Daphnia magna dmagvtg1, Superoxide dismutase [Q1JUB1]

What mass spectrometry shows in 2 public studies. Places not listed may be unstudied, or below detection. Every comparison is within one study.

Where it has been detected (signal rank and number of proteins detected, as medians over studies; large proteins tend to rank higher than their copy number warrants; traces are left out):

whole organism [no. 1 of 2300 (1 study)]
whole body [no. 5 of 4400 (1 study)]
gut [no. 2700 of 5000 (1 study)]